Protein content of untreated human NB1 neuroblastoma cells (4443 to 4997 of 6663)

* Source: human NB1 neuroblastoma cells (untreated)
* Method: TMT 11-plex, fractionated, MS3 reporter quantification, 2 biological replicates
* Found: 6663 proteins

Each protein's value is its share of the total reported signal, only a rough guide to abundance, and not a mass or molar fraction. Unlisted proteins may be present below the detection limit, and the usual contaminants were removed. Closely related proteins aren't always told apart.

4443. NDRG4 | 48 ppm
4444. DGAT1 | 48 ppm
4445. GNG4 | 48 ppm
4446. F10 | 48 ppm
4447. FKBP11 | 48 ppm
4448. CCNK | 48 ppm
4449. TMEM135 | 48 ppm
4450. RCCD1 | 48 ppm
4451. COMMD4 | 48 ppm
4452. EPN1 | 48 ppm
4453. RBM42 | 48 ppm
4454. AMBRA1 | 48 ppm
4455. GIGYF1 | 47 ppm
4456. SH3BGRL2 | 47 ppm
4457. PRKAR1B | 47 ppm
4458. PAK1 | 47 ppm
4459. EIF4E2 | 47 ppm
4460. AGTPBP1 | 47 ppm
4461. HEBP2 | 47 ppm
4462. SALL2 | 47 ppm
4463. CPLX1 | 47 ppm
4464. DNA2 | 47 ppm
4465. UCKL1 | 47 ppm
4466. MICU2 | 47 ppm
4467. MINDY3 | 47 ppm
4468. ITPRIP | 47 ppm
4469. ZFAND2B | 47 ppm
4470. ZKSCAN1 | 47 ppm
4471. COL1A1 | 47 ppm
4472. DPCD | 47 ppm
4473. ITGB5 | 47 ppm
4474. CTDNEP1 | 47 ppm
4475. ZNG1B | 47 ppm
4476. XPNPEP3 | 47 ppm
4477. ZEB1 | 47 ppm
4478. RLIM | 47 ppm
4479. FPGS | 47 ppm
4480. CD81 | 47 ppm
4481. CIAO2B | 47 ppm
4482. KATNA1 | 47 ppm
4483. PCBD2 | 47 ppm
4484. LDAH | 47 ppm
4485. SURF1 | 47 ppm
4486. NGDN | 47 ppm
4487. KAT2A | 47 ppm
4488. RAB5B | 47 ppm
4489. TSPAN3 | 47 ppm
4490. UCHL3 | 47 ppm
4491. TAF10 | 47 ppm
4492. BAZ2B | 47 ppm
4493. USP30 | 47 ppm
4494. PPP1R2 | 47 ppm
4495. LACTB | 47 ppm
4496. PALM3 | 47 ppm
4497. MDM4 | 47 ppm
4498. MED18 | 47 ppm
4499. HOMER2 | 47 ppm
4500. PAN3 | 47 ppm
4501. CCS | 46 ppm
4502. TMEM97 | 46 ppm
4503. PSMG3 | 46 ppm
4504. FTSJ1 | 46 ppm
4505. TFDP1 | 46 ppm
4506. ACE | 46 ppm
4507. PDK1 | 46 ppm
4508. TUFT1 | 46 ppm
4509. TRIM4 | 46 ppm
4510. SCAPER | 46 ppm
4511. DHRS7B | 46 ppm
4512. HMGB3 | 46 ppm
4513. HLA-B | 46 ppm
4514. PHF10 | 46 ppm
4515. TONSL | 46 ppm
4516. METTL1 | 46 ppm
4517. UCK2 | 46 ppm
4518. CHMP4A | 46 ppm
4519. NAA16 | 46 ppm
4520. SOD2 | 46 ppm
4521. RAB11A | 46 ppm
4522. SSBP3 | 46 ppm
4523. ARHGAP23 | 46 ppm
4524. VAMP4 | 46 ppm
4525. MEN1 | 46 ppm
4526. NCAM2 | 46 ppm
4527. PTPRN | 46 ppm
4528. POLE3 | 46 ppm
4529. TRMT11 | 46 ppm
4530. TRAPPC5 | 46 ppm
4531. TMEM205 | 46 ppm
4532. RABGGTB | 46 ppm
4533. BGN | 46 ppm
4534. DUS1L | 46 ppm
4535. UBP1 | 46 ppm
4536. ZMYND11 | 46 ppm
4537. APBA2 | 46 ppm
4538. SRSF12 | 46 ppm
4539. VPS37A | 46 ppm
4540. ACTL6B | 46 ppm
4541. SEC14L2 | 46 ppm
4542. MCEE | 46 ppm
4543. TOR3A | 46 ppm
4544. PKN2 | 46 ppm
4545. FBLN1 | 46 ppm
4546. PKNOX1 | 45 ppm
4547. BMPR1A | 45 ppm
4548. SMYD5 | 45 ppm
4549. KTI12 | 45 ppm
4550. CHP1 | 45 ppm
4551. TMEM168 | 45 ppm
4552. RTN4IP1 | 45 ppm
4553. TNFRSF10B | 45 ppm
4554. ST8SIA3 | 45 ppm
4555. EZH2 | 45 ppm
4556. CMC1 | 45 ppm
4557. GALNT11 | 45 ppm
4558. NXT1 | 45 ppm
4559. ALG3 | 45 ppm
4560. BRSK1 | 45 ppm
4561. TOPBP1 | 45 ppm
4562. GCC1 | 45 ppm
4563. RNF14 | 45 ppm
4564. NFKBIB | 45 ppm
4565. AHCYL2 | 45 ppm
4566. MIER3 | 45 ppm
4567. RSBN1 | 45 ppm
4568. PALS1 | 45 ppm
4569. HMBOX1 | 45 ppm
4570. CBX4 | 45 ppm
4571. WDR45 | 45 ppm
4572. KANSL3 | 45 ppm
4573. TRAM1 | 45 ppm
4574. TARBP2 | 45 ppm
4575. PEX13 | 45 ppm
4576. INTS12 | 45 ppm
4577. ZBTB10 | 45 ppm
4578. AGPAT4 | 45 ppm
4579. SLC25A25 | 45 ppm
4580. MED21 | 45 ppm
4581. DNAJB14 | 45 ppm
4582. CIR1 | 45 ppm
4583. SESN3 | 45 ppm
4584. THG1L | 45 ppm
4585. ZBTB11 | 45 ppm
4586. PACSIN3 | 45 ppm
4587. SURF4 | 45 ppm
4588. LRRC20 | 45 ppm
4589. APRT | 45 ppm
4590. GALNT14 | 45 ppm
4591. MCAT | 45 ppm
4592. FABP3 | 45 ppm
4593. DTNBP1 | 45 ppm
4594. MAPK9 | 45 ppm
4595. TAOK2 | 45 ppm
4596. SUMF1 | 45 ppm
4597. CALCOCO2 | 45 ppm
4598. RAP1GAP2 | 45 ppm
4599. DGUOK | 45 ppm
4600. VPS37C | 44 ppm
4601. PHKG2 | 44 ppm
4602. NTMT1 | 44 ppm
4603. GET1 | 44 ppm
4604. SYVN1 | 44 ppm
4605. EOGT | 44 ppm
4606. EXOSC1 | 44 ppm
4607. FOXO3 | 44 ppm
4608. SLC4A8 | 44 ppm
4609. LGMN | 44 ppm
4610. DDX55 | 44 ppm
4611. TAF9B | 44 ppm
4612. NOSIP | 44 ppm
4613. RBM7 | 44 ppm
4614. ARNT | 44 ppm
4615. BCOR | 44 ppm
4616. BMI1 | 44 ppm
4617. UBE2H | 44 ppm
4618. CUL7 | 44 ppm
4619. RTN2 | 44 ppm
4620. FMN1 | 44 ppm
4621. ALDH6A1 | 44 ppm
4622. TTYH2 | 44 ppm
4623. ZGPAT | 44 ppm
4624. TUBA4A | 44 ppm
4625. PIP4K2A | 44 ppm
4626. SNRPD3 | 44 ppm
4627. VPS25 | 44 ppm
4628. UTP3 | 44 ppm
4629. HAUS8 | 44 ppm
4630. SMAD2 | 44 ppm
4631. ZNF292 | 44 ppm
4632. BTN2A1 | 44 ppm
4633. OTUD6B | 44 ppm
4634. MAP2K1 | 44 ppm
4635. NDUFA2 | 44 ppm
4636. ASDURF | 44 ppm
4637. CPE | 44 ppm
4638. STX4 | 44 ppm
4639. DGKH | 44 ppm
4640. TTI2 | 44 ppm
4641. DPH5 | 44 ppm
4642. POLR3E | 44 ppm
4643. POLR2L | 44 ppm
4644. BRD2 | 44 ppm
4645. ZNF346 | 44 ppm
4646. NAB1 | 44 ppm
4647. TPP1 | 44 ppm
4648. DSN1 | 44 ppm
4649. NME4 | 44 ppm
4650. USP33 | 44 ppm
4651. FUNDC2 | 44 ppm
4652. CCNH | 44 ppm
4653. MED27 | 43 ppm
4654. SRA1 | 43 ppm
4655. PDK3 | 43 ppm
4656. ERCC5 | 43 ppm
4657. ITPK1 | 43 ppm
4658. ALAD | 43 ppm
4659. ARF6 | 43 ppm
4660. GTF2A2 | 43 ppm
4661. P4HA2 | 43 ppm
4662. RBM27 | 43 ppm
4663. ARIH2 | 43 ppm
4664. SLC12A4 | 43 ppm
4665. SUMF2 | 43 ppm
4666. MRPL28 | 43 ppm
4667. ELAVL2 | 43 ppm
4668. SKP1 | 43 ppm
4669. COQ8B | 43 ppm
4670. OSBPL11 | 43 ppm
4671. FAM110B | 43 ppm
4672. SMAD5 | 43 ppm
4673. GEMIN8 | 43 ppm
4674. DYNC2H1 | 43 ppm
4675. CNOT4 | 43 ppm
4676. FKBPL | 43 ppm
4677. AAGAB | 43 ppm
4678. STX12 | 43 ppm
4679. EMC6 | 43 ppm
4680. SEC11A | 43 ppm
4681. TOLLIP | 43 ppm
4682. INTS11 | 43 ppm
4683. GPCPD1 | 43 ppm
4684. CD9 | 43 ppm
4685. ARHGEF18 | 43 ppm
4686. ARL6IP1 | 43 ppm
4687. CHMP1B | 43 ppm
4688. GPALPP1 | 43 ppm
4689. ARHGEF26 | 42 ppm
4690. HMG20B | 42 ppm
4691. GCDH | 42 ppm
4692. PEX16 | 42 ppm
4693. MAP3K12 | 42 ppm
4694. KMT2D | 42 ppm
4695. TUBB2B | 42 ppm
4696. YEATS4 | 42 ppm
4697. KAT7 | 42 ppm
4698. AGPAT1 | 42 ppm
4699. ARHGAP39 | 42 ppm
4700. SHOC2 | 42 ppm
4701. FAM210B | 42 ppm
4702. STBD1 | 42 ppm
4703. ABRAXAS1 | 42 ppm
4704. SLC25A19 | 42 ppm
4705. IFI35 | 42 ppm
4706. DGKZ | 42 ppm
4707. PRKCI | 42 ppm
4708. GRIP2 | 42 ppm
4709. STAM2 | 42 ppm
4710. RGS3 | 42 ppm
4711. AP2S1 | 42 ppm
4712. PANK1 | 42 ppm
4713. MON1A | 42 ppm
4714. TRAF6 | 42 ppm
4715. FIBP | 42 ppm
4716. ZFP36L2 | 42 ppm
4717. AMOTL1 | 42 ppm
4718. MAP2K2 | 42 ppm
4719. DDX52 | 42 ppm
4720. PTEN | 42 ppm
4721. ERF | 42 ppm
4722. PEX10 | 42 ppm
4723. STARD3NL | 42 ppm
4724. KCTD15 | 42 ppm
4725. B4GALT3 | 42 ppm
4726. REX1BD | 42 ppm
4727. NDUFA5 | 42 ppm
4728. TIMM10B | 42 ppm
4729. DUS2 | 42 ppm
4730. ARAF | 42 ppm
4731. NCK2 | 42 ppm
4732. GMEB2 | 42 ppm
4733. UBE2E2 | 42 ppm
4734. TMCO1 | 42 ppm
4735. PPP1R3F | 42 ppm
4736. LTV1 | 42 ppm
4737. C3orf38 | 42 ppm
4738. NLRX1 | 42 ppm
4739. RETREG2 | 42 ppm
4740. GOSR2 | 42 ppm
4741. GEM | 42 ppm
4742. MOSPD2 | 42 ppm
4743. IPO8 | 41 ppm
4744. KCMF1 | 41 ppm
4745. LSM3 | 41 ppm
4746. ATG101 | 41 ppm
4747. SH3PXD2A | 41 ppm
4748. USP1 | 41 ppm
4749. FBXO38 | 41 ppm
4750. LIMD2 | 41 ppm
4751. SCAI | 41 ppm
4752. PDLIM5 | 41 ppm
4753. SRSF4 | 41 ppm
4754. NUDT1 | 41 ppm
4755. SHPK | 41 ppm
4756. SLC26A2 | 41 ppm
4757. SMN1 | 41 ppm
4758. WDR76 | 41 ppm
4759. TMEM126B | 41 ppm
4760. BRIP1 | 41 ppm
4761. ATP6AP2 | 41 ppm
4762. VPS13D | 41 ppm
4763. PARL | 41 ppm
4764. ZNFX1 | 41 ppm
4765. RFT1 | 41 ppm
4766. SULF2 | 41 ppm
4767. TCF12 | 41 ppm
4768. FMNL3 | 41 ppm
4769. SNAP23 | 41 ppm
4770. PHKA2 | 41 ppm
4771. LIN54 | 41 ppm
4772. BRAF | 41 ppm
4773. TIMM8A | 41 ppm
4774. DAB2IP | 41 ppm
4775. WDR13 | 41 ppm
4776. WDR45B | 41 ppm
4777. APOOL | 41 ppm
4778. DNAJC12 | 41 ppm
4779. MARCHF5 | 41 ppm
4780. IFT81 | 41 ppm
4781. NUDT4 | 41 ppm
4782. ASB6 | 41 ppm
4783. NPAT | 41 ppm
4784. PHF21A | 41 ppm
4785. AP1S1 | 41 ppm
4786. MED13 | 40 ppm
4787. DTL | 40 ppm
4788. ZNHIT2 | 40 ppm
4789. TCF4 | 40 ppm
4790. BCL7B | 40 ppm
4791. VMA12 | 40 ppm
4792. NRM | 40 ppm
4793. SERINC5 | 40 ppm
4794. JMJD6 | 40 ppm
4795. MRM3 | 40 ppm
4796. NSMCE3 | 40 ppm
4797. WDR59 | 40 ppm
4798. AKAP17A | 40 ppm
4799. ZFHX3 | 40 ppm
4800. BTN3A3 | 40 ppm
4801. CABLES1 | 40 ppm
4802. GNAI1 | 40 ppm
4803. ANTXR2 | 40 ppm
4804. GRID1 | 40 ppm
4805. NECTIN2 | 40 ppm
4806. ASPHD1 | 40 ppm
4807. RNF121 | 40 ppm
4808. SMG6 | 40 ppm
4809. SIL1 | 40 ppm
4810. SSH2 | 40 ppm
4811. CHLSN | 40 ppm
4812. NDUFV3 | 40 ppm
4813. NSA2 | 40 ppm
4814. PEF1 | 40 ppm
4815. CHPF2 | 40 ppm
4816. PRMT6 | 40 ppm
4817. ATXN1L | 40 ppm
4818. PPP1CA | 40 ppm
4819. PYGO2 | 40 ppm
4820. CZIB | 40 ppm
4821. COQ6 | 40 ppm
4822. GRAMD4 | 40 ppm
4823. ADAM15 | 40 ppm
4824. MRPS18C | 40 ppm
4825. R3HDM1 | 40 ppm
4826. RRP36 | 40 ppm
4827. NOVA2 | 40 ppm
4828. FN1 | 40 ppm
4829. ZNF451 | 40 ppm
4830. EFHD1 | 40 ppm
4831. TACO1 | 39 ppm
4832. MEX3A | 39 ppm
4833. CDCA8 | 39 ppm
4834. KIF7 | 39 ppm
4835. METTL8 | 39 ppm
4836. MRPL57 | 39 ppm
4837. JADE2 | 39 ppm
4838. TGFB1 | 39 ppm
4839. TMED8 | 39 ppm
4840. RSRC1 | 39 ppm
4841. NEU1 | 39 ppm
4842. ARAP3 | 39 ppm
4843. RAB11FIP1 | 39 ppm
4844. SESN1 | 39 ppm
4845. PRIM1 | 39 ppm
4846. KRIT1 | 39 ppm
4847. GLTP | 39 ppm
4848. SP140L | 39 ppm
4849. SGF29 | 39 ppm
4850. ISG20L2 | 39 ppm
4851. C11orf68 | 39 ppm
4852. MARK4 | 39 ppm
4853. HEATR5B | 39 ppm
4854. ZHX1 | 39 ppm
4855. SPTBN4 | 39 ppm
4856. RIGI | 39 ppm
4857. TANK | 39 ppm
4858. MMP15 | 39 ppm
4859. GLCCI1 | 39 ppm
4860. SNU13 | 39 ppm
4861. SASH1 | 39 ppm
4862. RASA4 | 39 ppm
4863. MRPL49 | 39 ppm
4864. RGL2 | 39 ppm
4865. KIF20B | 39 ppm
4866. CHST12 | 39 ppm
4867. PIGK | 39 ppm
4868. PRUNE1 | 39 ppm
4869. SIRT3 | 39 ppm
4870. COX7A2L | 39 ppm
4871. CNTROB | 39 ppm
4872. CENPH | 39 ppm
4873. FAM219A | 39 ppm
4874. DNMBP | 39 ppm
4875. ARHGEF17 | 39 ppm
4876. RPS26 | 39 ppm
4877. RRP8 | 39 ppm
4878. EPC2 | 39 ppm
4879. MAX | 39 ppm
4880. SCAP | 39 ppm
4881. ARHGEF6 | 39 ppm
4882. DEGS1 | 39 ppm
4883. CREB5 | 39 ppm
4884. MT-ND5 | 39 ppm
4885. FKBP2 | 39 ppm
4886. NME2P1 | 38 ppm
4887. SMPD2 | 38 ppm
4888. SARAF | 38 ppm
4889. NOB1 | 38 ppm
4890. ZNF532 | 38 ppm
4891. LAMP2 | 38 ppm
4892. ZNF646 | 38 ppm
4893. NUBPL | 38 ppm
4894. DIAPH3 | 38 ppm
4895. TM7SF2 | 38 ppm
4896. ADGRL3 | 38 ppm
4897. PITPNM1 | 38 ppm
4898. ZNF143 | 38 ppm
4899. ZNF516 | 38 ppm
4900. SLC6A15 | 38 ppm
4901. RAP2A | 38 ppm
4902. Mgu | 38 ppm
4903. DCP2 | 38 ppm
4904. TSPAN6 | 38 ppm
4905. TBC1D24 | 38 ppm
4906. ADI1 | 38 ppm
4907. DDX31 | 38 ppm
4908. PCYOX1L | 38 ppm
4909. TMEM126A | 38 ppm
4910. PDCL | 38 ppm
4911. ZNF672 | 38 ppm
4912. STRIP2 | 38 ppm
4913. POP7 | 38 ppm
4914. SEC61A2 | 38 ppm
4915. APPBP2 | 38 ppm
4916. FITM2 | 38 ppm
4917. LSM1 | 38 ppm
4918. TAMM41 | 38 ppm
4919. DR1 | 38 ppm
4920. BCL2L1 | 38 ppm
4921. TBC1D10A | 38 ppm
4922. CDH2 | 38 ppm
4923. DDRGK1 | 38 ppm
4924. UROD | 38 ppm
4925. BLOC1S5 | 38 ppm
4926. CETN3 | 38 ppm
4927. CUSTOS | 38 ppm
4928. ZNF219 | 38 ppm
4929. TMEM179 | 38 ppm
4930. ACAP3 | 38 ppm
4931. VGLL4 | 38 ppm
4932. COMMD10 | 38 ppm
4933. ARFIP2 | 38 ppm
4934. WRN | 38 ppm
4935. MED8 | 38 ppm
4936. GCLM | 38 ppm
4937. ITPKB | 38 ppm
4938. RBM23 | 38 ppm
4939. DCUN1D1 | 37 ppm
4940. GPC2 | 37 ppm
4941. METTL14 | 37 ppm
4942. UBTD2 | 37 ppm
4943. POLD2 | 37 ppm
4944. NHERF2 | 37 ppm
4945. CKAP2L | 37 ppm
4946. CAMKK2 | 37 ppm
4947. PPM1F | 37 ppm
4948. UBE2I | 37 ppm
4949. BEND3 | 37 ppm
4950. DHODH | 37 ppm
4951. RIPOR1 | 37 ppm
4952. KCNQ2 | 37 ppm
4953. SSU72 | 37 ppm
4954. WDR19 | 37 ppm
4955. PMS2 | 37 ppm
4956. TMCC1 | 37 ppm
4957. TANC2 | 37 ppm
4958. CHCHD5 | 37 ppm
4959. SMAD9 | 37 ppm
4960. TBC1D2B | 37 ppm
4961. SLC7A6 | 37 ppm
4962. ATP5MK | 37 ppm
4963. ANO8 | 37 ppm
4964. RAB9B | 37 ppm
4965. ATP5IF1 | 37 ppm
4966. THAP4 | 37 ppm
4967. LMO7 | 37 ppm
4968. ATP9B | 37 ppm
4969. CRYL1 | 37 ppm
4970. PPP4C | 37 ppm
4971. CABIN1 | 37 ppm
4972. EHD3 | 37 ppm
4973. HMGCL | 37 ppm
4974. PPCS | 37 ppm
4975. BRSK2 | 37 ppm
4976. STK33 | 37 ppm
4977. HIF1AN | 37 ppm
4978. HIRIP3 | 37 ppm
4979. IAH1 | 37 ppm
4980. OLFM1 | 37 ppm
4981. AGRN | 37 ppm
4982. MAEA | 37 ppm
4983. CDCA5 | 37 ppm
4984. SLC39A6 | 37 ppm
4985. PIK3C2B | 37 ppm
4986. KIF2C | 37 ppm
4987. SRXN1 | 37 ppm
4988. BRD1 | 37 ppm
4989. REEP1 | 37 ppm
4990. NDUFA3 | 37 ppm
4991. RBMS1 | 37 ppm
4992. AP4E1 | 37 ppm
4993. TMEM109 | 37 ppm
4994. DNAJC6 | 36 ppm
4995. NCAPG2 | 36 ppm
4996. SLF2 | 36 ppm
4997. ANTXR1 | 36 ppm